# rpac-40 (RNA Polymerase I/III (A/C) shared subunit), Caenorhabditis elegans

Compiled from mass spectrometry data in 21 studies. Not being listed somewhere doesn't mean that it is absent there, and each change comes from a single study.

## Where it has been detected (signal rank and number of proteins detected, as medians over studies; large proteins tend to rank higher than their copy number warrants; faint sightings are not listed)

- young adult	#760 of 4900 (3 studies, 430 to 1300)
- gonad	#680 of 2500 (1 study)
- embryo	#650 of 1900 (1 study)
- whole body	#1300 of 5100 (4 studies, 980 to 1400)
- whole animal	#1300 of 4700 (4 studies, 900 to 1400)
- whole organism	#1400 of 4100 (6 studies, 1200 to 1400)
- adult worm	#1100 of 2100 (1 study)
- larva	#1400 of 3300 (1 study)
- intestine	#1500 of 2200 (1 study)
- dauer larva	#1900 of 3100 (1 study)

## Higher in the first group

- adult day 10 vs adult day 5, in single whole adult Caenorhabditis elegans worms: 1.6x (n=10)
- tif-1A RNAi vs control RNAi at adult day 12, in whole adult Caenorhabditis elegans worms fed E. coli HT115: 1.7x (n=5)
- ncl-1 RNAi vs control RNAi at adult day 2, in whole adult Caenorhabditis elegans worms fed E. coli HT115: 1.7x (n=5)
- ncl-1 RNAi vs control RNAi at adult day 6, in whole adult Caenorhabditis elegans worms fed E. coli HT115: 2.5x (n=5)
- ncl-1 RNAi vs control RNAi at adult day 12, in whole adult Caenorhabditis elegans worms fed E. coli HT115: 3.4x (n=5)

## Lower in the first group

- adult day 5 vs adult day 1, in single whole adult Caenorhabditis elegans worms: 1.5x (n=11)
- day 5 vs day 1 of adulthood, wild type, in whole adult C. elegans worms: 2.2x (n=4)
- daf-2(e1370) vs wild type, both at day 15 of adulthood, in whole adult C. elegans worms: 1.6x (n=4)
- adult day 12 vs adult day 2, both control RNAi, in whole adult Caenorhabditis elegans worms fed E. coli HT115: 2.3x (n=5)

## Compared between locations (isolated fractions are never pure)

- gonad vs intestine, single-worm tissue, in Caenorhabditis elegans: 9x higher (n=6)
- gonad vs intestine, tissue pooled from five worms, in Caenorhabditis elegans: 2.6x higher (n=4)
- gonad vs intestine, in Caenorhabditis elegans: 10x higher (n=3)